Immunoglobulin binding protein 1 (IGBP1), Sus scrofa

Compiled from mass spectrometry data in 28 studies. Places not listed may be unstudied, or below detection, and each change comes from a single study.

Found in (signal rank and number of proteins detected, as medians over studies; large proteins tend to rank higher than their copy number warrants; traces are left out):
  oocytes | no. 280 of 1700 (1 study)
  sperm | no. 360 of 1500 (2 studies, 330 to 380)
  sperm | no. 460 of 1700 (1 study)
  lung | no. 610 of 2800 (2 studies, 410 to 820)
  pancreatic ductal organoids | no. 1500 of 8300 (1 study)
  left ventricle | no. 1300 of 5000 (1 study)
  liver | no. 1400 of 5600 (1 study)
  skeletal muscle | no. 1100 of 3000 (1 study)
  right atrium | no. 1500 of 5200 (1 study)
  left atrium | no. 1600 of 5200 (1 study)
  endometrium | no. 1500 of 5100 (1 study)
  IPEC-J2 cells | no. 980 of 2000 (1 study)
  right ventricle | no. 1600 of 5000 (1 study)
  heart left ventricle | no. 1300 of 3500 (1 study)
  pancreas | no. 1800 of 6500 (2 studies, 1400 to 2200)
  artery | no. 1000 of 2100 (1 study)
  lung | no. 1500 of 4200 (2 studies, 1200 to 1700)
  fermented sausage (Sus scrofa with Lactococcus lactis) | no. 1000 of 1900 (1 study)
  granulosa cells | no. 1500 of 3700 (2 studies, 930 to 2000)
  vocal fold | no. 990 of 1600 (1 study)
  caudate nucleus | no. 1900 of 5100 (1 study)
  peripheral blood mononuclear cells | no. 1400 of 2800 (1 study)
  cerebral cortex | no. 2000 of 4600 (1 study)
  IPEC-J2 cells (Sus scrofa with Salmonella enterica) | no. 1400 of 2100 (1 study)
  lung upper lobe | no. 1700 of 2900 (1 study)
  lung lower lobe | no. 1800 of 3200 (1 study)
  jejunum | no. 1900 of 3500 (1 study)
  airway leukocytes | no. 1600 of 2400 (1 study)
  proximal colon | no. 2000 of 3500 (1 study)
  anterior pituitary cells | no. 3000 of 6400 (1 study)
  pituitary gland | no. 3000 of 6400 (1 study)
  distal colon | no. 2200 of 3200 (1 study)